Cbl-b complexes in primary mouse CD4+ T cells after 30 seconds of TCR stimulation

Mice expressing One-Strep-tagged Cbl-b, an E3 ubiquitin ligase that restrains T-cell activation, provided CD4+ T cells. The cells were expanded and stimulated for 30 seconds with cross-linked anti-CD3 and anti-CD4 antibodies. Cbl-b complexes were purified on Strep-Tactin beads and compared with purifications from untagged wild-type cells.

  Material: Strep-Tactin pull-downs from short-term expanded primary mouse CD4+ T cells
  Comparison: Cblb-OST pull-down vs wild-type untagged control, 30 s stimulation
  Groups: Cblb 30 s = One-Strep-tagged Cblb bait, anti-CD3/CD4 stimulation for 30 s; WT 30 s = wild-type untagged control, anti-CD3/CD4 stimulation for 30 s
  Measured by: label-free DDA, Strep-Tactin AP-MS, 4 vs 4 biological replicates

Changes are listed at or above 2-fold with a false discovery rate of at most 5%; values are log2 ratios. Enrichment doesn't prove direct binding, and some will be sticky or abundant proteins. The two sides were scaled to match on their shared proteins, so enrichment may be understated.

Of 535 proteins compared, 4 were enriched.

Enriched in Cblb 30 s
Gene	Protein id	Log2 ratio	Replicates agreeing
Cblb	Q3TTA7	+10.5	4/4
Ubash3a	Q3V3E1	+9.9	4/4

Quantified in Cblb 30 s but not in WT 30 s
Gene	Protein id	Replicates detected
Crkl	P47941	4/4
Grap	Q9CX99	4/4

Ubash3a (STS-2) is enriched, as are the SH3-containing adaptors Crkl and Grap, which bind proline-rich regions of Cbl-family proteins.